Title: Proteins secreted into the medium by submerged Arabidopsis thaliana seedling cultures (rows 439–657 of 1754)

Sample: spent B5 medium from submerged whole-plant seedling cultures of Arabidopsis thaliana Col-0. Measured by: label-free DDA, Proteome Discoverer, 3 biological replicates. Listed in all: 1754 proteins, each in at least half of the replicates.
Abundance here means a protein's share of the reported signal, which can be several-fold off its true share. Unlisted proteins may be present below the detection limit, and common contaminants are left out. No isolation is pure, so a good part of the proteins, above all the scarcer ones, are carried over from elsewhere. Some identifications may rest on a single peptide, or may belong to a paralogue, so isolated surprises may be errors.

rank,gene,protein id,protein name,abundance (%),usual location
439,RPS8A,Q93VG5,Small ribosomal subunit protein eS8z,0.019,
440,AT5G36700.1,AT5G36700.1,2-phosphoglycolate phosphatase 1,0.019,
441,IPP2,Q42553,"Isopentenyl-diphosphate Delta-isomerase II, chloroplastic",0.019,plastid and chloroplast
442,At5g44390,Q9FKU9,Berberine bridge enzyme-like 25,0.018,secreted and cell wall
443,At1g50380,AT1G50380,Prolyl oligopeptidase family protein,0.018,
444,RAN1,P41916,GTP-binding nuclear protein Ran-1,0.018,nucleus
445,At5g06290,Q9C5R8,"2-Cys peroxiredoxin BAS1-like, chloroplastic",0.018,plastid and chloroplast
446,PDIL1-3,Q8VX13,Protein disulfide isomerase-like 1-3,0.018,endoplasmic reticulum
447,RPS2C,P49688,Small ribosomal subunit protein uS5x,0.018,
448,TRX5,Q39241,Thioredoxin H5,0.018,cytoplasm
449,RPL12A,P50883,Large ribosomal subunit protein uL11z,0.018,
450,AT3G61980.1,AT3G61980.1,"serine protease inhibitor, Kazal-type family protein",0.018,
451,PGK1,Q9LD57,"Phosphoglycerate kinase 1, chloroplastic",0.018,plastid and chloroplast
452,GDPDL1,Q7Y208,Glycerophosphodiester phosphodiesterase GDPDL1,0.018,cell membrane
453,RNS3,P42815,Ribonuclease 3,0.018,
454,LOX1,Q06327,Linoleate 9S-lipoxygenase 1,0.018,cytoplasm
455,RPL13B,P41127,Large ribosomal subunit protein eL13z,0.018,cytoplasm
456,PBG1,Q7DLR9,Proteasome subunit beta type-4,0.018,cytoplasm and nucleus
457,At1g14210,AT1G14210,Ribonuclease T2 family protein,0.018,
458,RBG7,Q03250,Glycine-rich RNA-binding protein 7,0.018,cytoplasm and nucleus
459,At5g04885,AT5G04885,Glycosyl hydrolase family protein,0.018,
460,ASP2,P46645,"Aspartate aminotransferase, cytoplasmic isozyme 1",0.018,cytoplasm
461,BGLU22,Q9C8Y9,Beta-glucosidase 22,0.018,endoplasmic reticulum
462,At2g07698,AT2G07698,"ATPase, F1 complex, alpha subunit protein",0.018,
463,PER53,Q42578,Peroxidase 53,0.017,secreted
464,RPS9B,Q9LXG1,Small ribosomal subunit protein uS4z,0.017,
465,At3g06035,Q84MC0,Uncharacterized GPI-anchored protein At3g06035,0.017,cell membrane
466,At3g17940,AT3G17940,Galactose mutarotase-like superfamily protein,0.017,
467,At2g05790,AT2G05790,O-Glycosyl hydrolases family 17 protein,0.017,
468,AT4G29260.1,AT4G29260.1,"HAD superfamily, subfamily IIIB acid phosphatase",0.017,
469,At4g01700,AT4G01700,Chitinase family protein,0.017,
470,GLYR2,F4I907,"Glyoxylate/succinic semialdehyde reductase 2, chloroplastic",0.017,plastid and chloroplast
471,METK3,Q9SJL8,S-adenosylmethionine synthase 3,0.017,cytoplasm
472,BGAL3,Q9SCV9,Beta-galactosidase 3,0.017,secreted and extracellular space
473,P23-1,Q8L7U4,Co-chaperone protein p23-1,0.017,cytoplasm and nucleus
474,RAD23D,Q84L30,Ubiquitin receptor RAD23d,0.016,nucleus and cytoplasm
475,PRXIIB,Q9XEX2,Peroxiredoxin-2B,0.016,cytoplasm
476,THFS,Q9SPK5,Formate--tetrahydrofolate ligase,0.016,
477,At4g33550,AT4G33550,Bifunctional inhibitor/lipid-transfer protein/seed storage 2S albumin superfamily protein,0.016,
478,UXS3,Q9FIE8,UDP-glucuronic acid decarboxylase 3,0.016,cytoplasm
479,FLA7,Q9SJ81,Fasciclin-like arabinogalactan protein 7,0.016,cell membrane
480,PREP1,Q9LJL3,"Presequence protease 1, chloroplastic/mitochondrial",0.016,plastid and chloroplast
481,CHC1,Q0WNJ6,Clathrin heavy chain 1,0.016,cytoplasmic vesicle membrane and membrane
482,COX6B-1,Q9S7L9,Cytochrome c oxidase subunit 6b-1,0.016,mitochondrion
483,AT5G11720.1,AT5G11720.1,Glycosyl hydrolases family 31 protein,0.016,
484,At3g26720,P94078,Alpha-mannosidase At3g26720,0.015,
485,RPL11A,P42795,Large ribosomal subunit protein uL5z,0.015,nucleus and cytoplasm
486,petA,P56771,Cytochrome f,0.015,plastid and chloroplast
487,CPN60B1,P21240,"Chaperonin 60 subunit beta 1, chloroplastic",0.015,plastid and chloroplast
488,AT5G26260.1,AT5G26260.1,TRAF-like family protein,0.015,
489,ACO2,Q94A28,"Aconitate hydratase 2, mitochondrial",0.015,mitochondrion
490,RPL7B,P60040,Large ribosomal subunit protein uL30y,0.015,
491,At4g18970,Q93YW8,GDSL esterase/lipase At4g18970,0.015,secreted
492,SHM4,O23254,Serine hydroxymethyltransferase 4,0.015,cytoplasm
493,PBA1,Q8LD27,Proteasome subunit beta type-6,0.015,cytoplasm and nucleus
494,PBB2,Q7DLS1,Proteasome subunit beta type-7-B,0.015,cytoplasm and nucleus
495,GRF2,Q01525,14-3-3-like protein GF14 omega,0.015,nucleus and cytoplasm
496,RPP1C,Q8LEQ0,Large ribosomal subunit protein P1y,0.015,
497,At1g13830,AT1G13830,Carbohydrate-binding X8 domain superfamily protein,0.015,
498,PER73,Q43873,Peroxidase 73,0.015,secreted
499,QCR6-1,Q0WWE3,"Cytochrome b-c1 complex subunit 6-1, mitochondrial",0.014,mitochondrion
500,TPP2,F4JVN6,Tripeptidyl-peptidase 2,0.014,
501,At3g55800,P46283,"Sedoheptulose-1,7-bisphosphatase, chloroplastic",0.014,plastid and chloroplast
502,HSP70-3,O65719,Heat shock 70 kDa protein 3,0.014,cytoplasm and nucleus
503,GLN2,Q43127,"Glutamine synthetase, chloroplastic/mitochondrial",0.014,plastid and chloroplast
504,BCB,Q07488,Blue copper protein,0.014,cell membrane
505,DAP,Q93ZN9,"LL-diaminopimelate aminotransferase, chloroplastic",0.014,plastid and chloroplast
506,TBL20,Q9M896,Protein trichome birefringence-like 20,0.014,membrane
507,At3g07470,AT3G07470,"Protein of unknown function, DUF538",0.014,
508,At3g08030,AT3G08030,"Protein of unknown function, DUF642",0.014,
509,LYM2,O23006,LysM domain-containing GPI-anchored protein 2,0.014,cell membrane
510,GGAT1,Q9LR30,Glutamate--glyoxylate aminotransferase 1,0.014,peroxisome
511,CPN60,P29197,"Chaperonin CPN60, mitochondrial",0.014,mitochondrion
512,RBG8,Q03251,Glycine-rich RNA-binding protein 8,0.014,cytoplasm and nucleus
513,At4g10300,AT4G10300,RmlC-like cupins superfamily protein,0.013,
514,VLN4,O65570,Villin-4,0.013,cytoplasm and cytoskeleton
515,CPEFG,Q9SI75,"Elongation factor G, chloroplastic",0.013,plastid and chloroplast
516,CAT3,Q42547,Catalase-3,0.013,peroxisome
517,IMDH3,Q9SA14,"3-isopropylmalate dehydrogenase 3, chloroplastic",0.013,plastid and chloroplast
518,LAP2,Q944P7,"Leucine aminopeptidase 2, chloroplastic",0.013,plastid and chloroplast
519,MOD1,Q9SLA8,"Enoyl-[acyl-carrier-protein] reductase [NADH], chloroplastic",0.013,plastid and chloroplast
520,At4g36195,AT4G36195,Serine carboxypeptidase S28 family protein,0.013,
521,At1g05840,AT1G05840,Eukaryotic aspartyl protease family protein,0.013,
522,PER45,Q96522,Peroxidase 45,0.013,secreted
523,PCNA2,Q9ZW35,Proliferating cell nuclear antigen 2,0.013,nucleus
524,At1g19130,AT1G19130,RmlC-like jelly roll fold protein,0.013,
525,BAS1,Q96291,"2-Cys peroxiredoxin BAS1, chloroplastic",0.013,plastid and chloroplast
526,RPL4A,Q9SF40,Large ribosomal subunit protein uL4z,0.013,
527,APF1,Q8VYV9,Aspartyl protease family protein 1,0.013,cell membrane
528,At1g12090,AT1G12090,extensin-like protein,0.013,
529,At4g38660,AT4G38660,Pathogenesis-related thaumatin superfamily protein,0.013,
530,RPS3A,Q9SIP7,Small ribosomal subunit protein uS3z,0.013,
531,PRXIIE,Q949U7,"Peroxiredoxin-2E, chloroplastic",0.013,plastid and chloroplast
532,At5g42100,Q9FHX5,"Glucan endo-1,3-beta-glucosidase 10",0.013,cell membrane and cell junction
533,At1g27190,O04567,Probable inactive receptor kinase At1g27190,0.013,membrane
534,FUC1,Q8GW72,Alpha-L-fucosidase 1,0.012,secreted and extracellular space
535,VHA-E1,Q39258,V-type proton ATPase subunit E1,0.012,vacuole
536,At1g18980,Q9LMC9,Germin-like protein subfamily T member 2,0.012,secreted and extracellular space
537,At2g01630,Q9ZU91,"Glucan endo-1,3-beta-glucosidase 3",0.012,cell membrane
538,TRXM2,Q9SEU8,"Thioredoxin M2, chloroplastic",0.012,plastid and chloroplast
539,HPR,Q9C9W5,"Glycerate dehydrogenase HPR, peroxisomal",0.012,peroxisome
540,COG3,F4HQ84,Conserved oligomeric Golgi complex subunit 3,0.012,Golgi
541,RPL26A,P51414,Large ribosomal subunit protein uL24z,0.012,
542,At5g08300,P68209,"Succinate--CoA ligase [ADP-forming] subunit alpha-1, mitochondrial",0.012,mitochondrion
543,PAP2,Q9LMG7,Probable inactive purple acid phosphatase 2,0.012,secreted
544,TRE1,Q9SU50,Trehalase,0.012,cell membrane and cytoplasm
545,At2g19990,AT2G19990,pathogenesis-related protein-1-like,0.012,
546,PDCB3,Q9FZ86,PLASMODESMATA CALLOSE-BINDING PROTEIN 3,0.012,cell membrane and cell junction
547,At5g24490,AT5G24490,"30S ribosomal protein, putative",0.012,
548,ALDH10A9,Q9STS1,"Aminoaldehyde dehydrogenase ALDH10A9, peroxisomal",0.012,peroxisome
549,GSTU24,Q9SHH6,Glutathione S-transferase U24,0.012,cytoplasm and cytosol
550,CP12-1,O22914,"Calvin cycle protein CP12-1, chloroplastic",0.012,plastid and chloroplast
551,GSTF9,O80852,Glutathione S-transferase F9,0.012,cytoplasm and cytosol
552,PAB4,O22173,Polyadenylate-binding protein 4,0.012,cytoplasm and nucleus
553,RPL23AA,Q8LD46,Large ribosomal subunit protein uL23z,0.011,
554,RPL6C,Q9C9C5,Large ribosomal subunit protein eL6x,0.011,
555,CLPC1,Q9FI56,"Chaperone protein ClpC1, chloroplastic",0.011,plastid and chloroplast
556,At4g34880,A0A1P8B760,Probable amidase At4g34880,0.011,
557,ACP1,P11829,"Acyl carrier protein 1, chloroplastic",0.011,plastid and chloroplast
558,RBP45B,Q9SAB3,Polyadenylate-binding protein RBP45B,0.011,nucleus
559,RACK1A,O24456,Small ribosomal subunit protein RACK1z,0.011,cytoplasm and nucleus
560,GDPDL3,Q9SZ11,Glycerophosphodiester phosphodiesterase GDPDL3,0.011,cell membrane
561,UMK3,O04905,UMP-CMP kinase 3,0.011,cytoplasm and nucleus
562,KAS1,P52410,"3-oxoacyl-[acyl-carrier-protein] synthase I, chloroplastic",0.011,plastid and chloroplast
563,PBE1,O23717,Proteasome subunit beta type-5-A,0.011,cytoplasm and nucleus
564,ARP1,P17094,Large ribosomal subunit protein uL3z,0.011,cytoplasm
565,RPS4B,P49204,Small ribosomal subunit protein eS4y,0.011,cytoplasm
566,UGP1,P57751,UTP--glucose-1-phosphate uridylyltransferase 1,0.011,cytoplasm
567,IOS1,Q9C8I6,LRR receptor-like serine/threonine-protein kinase IOS1,0.011,cell membrane
568,TGG1,P37702,Myrosinase 1,0.011,vacuole
569,PPA1,Q93V56,Soluble inorganic pyrophosphatase 1,0.011,cytoplasm
570,ACS,B9DGD6,"Acetyl-coenzyme A synthetase, chloroplastic/glyoxysomal",0.011,plastid and chloroplast
571,MNS3,Q93Y37,"Mannosyl-oligosaccharide 1,2-alpha-mannosidase MNS3",0.011,Golgi
572,At1g08110,Q8H0V3,Lactoylglutathione lyase,0.011,
573,PLA2-ALPHA,Q8S8N6,Phospholipase A2-alpha,0.011,secreted and Golgi
574,PMR6,Q93Z04,Probable pectate lyase 13,0.011,cell membrane
575,At3g05900,AT3G05900,neurofilament protein-related,0.011,
576,At3g23450,AT3G23450,unknown protein,0.01,
577,CPK3,Q42479,Calcium-dependent protein kinase 3,0.01,cytoplasm and nucleus
578,GLY3,Q9C8L4,"Persulfide dioxygenase ETHE1 homolog, mitochondrial",0.01,mitochondrion
579,TRX4,Q39239,Thioredoxin H4,0.01,cytoplasm
580,At5g19440,AT5G19440,NAD(P)-binding Rossmann-fold superfamily protein,0.01,
581,PMM,O80840,Phosphomannomutase,0.01,cytoplasm
582,GPX6,O48646,"Probable phospholipid hydroperoxide glutathione peroxidase 6, mitochondrial",0.01,mitochondrion
583,CPK11,Q39016,Calcium-dependent protein kinase 11,0.01,cytoplasm and nucleus
584,CRT1,O04151,Calreticulin-1,0.0099,endoplasmic reticulum
585,GLDP2,O80988,"Glycine dehydrogenase (decarboxylating) 2, mitochondrial",0.0099,mitochondrion
586,AAO3,Q7G9P4,Abscisic-aldehyde oxidase,0.0099,cytoplasm
587,CNX1,P29402,Calnexin homolog 1,0.0099,endoplasmic reticulum
588,At1g28580,Q9FXJ2,GDSL esterase/lipase At1g28580,0.0099,secreted
589,RPS13B,P59224,Small ribosomal subunit protein uS15y,0.0098,
590,RPL15A,O23515,Large ribosomal subunit protein eL15z,0.0098,
591,AT3G44100.1,AT3G44100.1,MD-2-related lipid recognition domain-containing protein,0.0098,
592,HSP70-9,Q8GUM2,"Heat shock 70 kDa protein 9, mitochondrial",0.0098,mitochondrion and cytoplasm
593,CYN,O22683,Cyanate hydratase,0.0098,
594,RPL17A,Q93VI3,Large ribosomal subunit protein uL22z,0.0098,
595,PER15,Q9SI16,Peroxidase 15,0.0098,secreted
596,CYP19-3,Q38867,Peptidyl-prolyl cis-trans isomerase CYP19-3,0.0098,cytoplasm
597,APG,Q9LU14,GDSL esterase/lipase APG,0.0098,secreted
598,At2g47010,AT2G47010,unknown protein,0.0097,
599,CCH,O82089,Copper transport protein CCH,0.0097,
600,RPS6A,O48549,Small ribosomal subunit protein eS6z,0.0097,
601,PAB8,Q9FXA2,Polyadenylate-binding protein 8,0.0096,cytoplasm and nucleus
602,RPS15AA,P42798,Small ribosomal subunit protein uS8z/uS8w,0.0096,cytoplasm
603,PYR4,O04904,"Dihydroorotase, mitochondrial",0.0095,mitochondrion
604,RPL8A,P46286,Large ribosomal subunit protein uL2z,0.0095,cytoplasm
605,RPL3A,Q9SKX4,Large ribosomal subunit protein uL3c,0.0094,plastid and chloroplast
606,XCP1,O65493,Cysteine protease XCP1,0.0094,vacuole and cell membrane
607,PAE2,Q42134,Proteasome subunit alpha type-5-B,0.0093,cytoplasm and nucleus
608,LTPG14,O64865,Non-specific lipid transfer protein GPI-anchored 14,0.0093,cell membrane
609,At5g14260,AT5G14260,Rubisco methyltransferase family protein,0.0093,
610,SAM2,P17562,S-adenosylmethionine synthase 2,0.0093,cytoplasm
611,PER28,Q9SS67,Peroxidase 28,0.0092,secreted
612,RPL27C,P51419,Large ribosomal subunit protein eL27x,0.0092,
613,BXL5,Q9LJN4,Probable beta-D-xylosidase 5,0.0092,secreted and extracellular space
614,RFNR1,Q9M0V6,"Ferredoxin--NADP reductase, root isozyme 1, chloroplastic",0.0092,plastid and chloroplast
615,PORB,P21218,"Protochlorophyllide reductase B, chloroplastic",0.0092,plastid and chloroplast
616,PHS2,Q9SD76,"Alpha-glucan phosphorylase 2, cytosolic",0.0092,cytoplasm
617,VHA-C,Q9SDS7,V-type proton ATPase subunit C,0.0092,vacuole
618,DFC,Q9LX15,Protein DOWNSTREAM OF FLC,0.0091,secreted
619,PLAT1,O65660,PLAT domain-containing protein 1,0.0091,endoplasmic reticulum and plastid
620,LRK10L-2.4,F4HQ22,LEAF RUST 10 DISEASE-RESISTANCE LOCUS RECEPTOR-LIKE PROTEIN KINASE-like 2.4,0.009,membrane
621,BGAL1,Q9SCW1,Beta-galactosidase 1,0.009,secreted and extracellular space
622,At1g66430,Q9C524,"Probable fructokinase-6, chloroplastic",0.0089,plastid and chloroplast
623,At5g19860,AT5G19860,"Protein of unknown function, DUF538",0.0089,
624,RPL38A,O22860,Large ribosomal subunit protein eL38z/eL38y,0.0088,
625,RPS17A,P49205,Small ribosomal subunit protein eS17z,0.0088,
626,SUMO1,P55852,Small ubiquitin-related modifier 1,0.0088,nucleus and cytoplasm
627,GSTL3,Q9LZ06,Glutathione S-transferase L3,0.0088,cytoplasm and cytosol
628,At1g30760,Q93ZA3,Monolignol oxidoreductase AtBBE-like 13,0.0087,secreted and cell wall
629,CYOP,Q949P2,Probable cytosolic oligopeptidase A,0.0087,cytoplasm and cytosol
630,APT1,P31166,"Adenine phosphoribosyltransferase 1, chloroplastic",0.0087,plastid and chloroplast
631,MTACP2,O80800,"Acyl carrier protein 2, mitochondrial",0.0086,mitochondrion
632,PSBP1,Q42029,"Oxygen-evolving enhancer protein 2-1, chloroplastic",0.0086,plastid and chloroplast
633,GDCST,O65396,"Aminomethyltransferase, mitochondrial",0.0086,mitochondrion
634,CRRSP55,Q9LV60,Cysteine-rich repeat secretory protein 55,0.0085,secreted
635,At5g60530,AT5G60530,late embryogenesis abundant protein-related / LEA protein-related,0.0085,
636,DGR2,Q94F20,"Protein DUF642 L-GALACTONO-1,4-LACTONE-RESPONSIVE GENE 2",0.0085,secreted and cell wall
637,PPI1,O23144,Proton pump-interactor 1,0.0085,cell membrane and endoplasmic reticulum
638,MLP34,Q9SSK7,MLP-like protein 34,0.0084,
639,CBR2,P83291,NADH-cytochrome b5 reductase-like protein,0.0084,mitochondrion
640,At1g21090,AT1G21090,Cupredoxin superfamily protein,0.0084,
641,GRP3,Q9SL15,Glycine-rich protein 3,0.0083,secreted and extracellular space
642,SBP1,O23264,Selenium-binding protein 1,0.0083,
643,XTH16,Q8LG58,Probable xyloglucan endotransglucosylase/hydrolase protein 16,0.0083,secreted and cell wall
644,AT5G36210.1,AT5G36210.1,alpha/beta-Hydrolases superfamily protein,0.0083,
645,RPS18A,P34788,Small ribosomal subunit protein uS13z/uS13y/uS13x,0.0082,cytoplasm
646,MED14,Q9SR02,Mediator of RNA polymerase II transcription subunit 14,0.0082,nucleus
647,XK2,Q949W8,Xylulose kinase 2,0.0081,cytoplasm
648,SRPP,O81417,Protein SEED AND ROOT HAIR PROTECTIVE PROTEIN,0.0081,secreted and cell wall
649,RPL12B,Q9LFH5,Large ribosomal subunit protein uL11y,0.0081,
650,XTH5,Q9XIW1,Probable xyloglucan endotransglucosylase/hydrolase protein 5,0.0081,secreted and cell wall
651,At3g11780,AT3G11780,MD-2-related lipid recognition domain-containing protein / ML domain-containing protein,0.0081,
652,At1g02335,Q9FZ27,Germin-like protein subfamily 2 member 2,0.008,secreted and extracellular space
653,PGD3,Q9FFR3,"6-phosphogluconate dehydrogenase, decarboxylating 3, chloroplastic",0.008,plastid and chloroplast
654,LTA2,Q9SQI8,"Dihydrolipoyllysine-residue acetyltransferase component 4 of pyruvate dehydrogenase complex, chloroplastic",0.008,plastid and chloroplast
655,BGAL12,Q9SCV0,Beta-galactosidase 12,0.008,secreted and extracellular space
656,TSN2,Q9FLT0,Ribonuclease TUDOR 2,0.0079,cytoplasm and perinuclear region
657,PBC1,Q9XI05,Proteasome subunit beta type-3-A,0.0079,cytoplasm and nucleus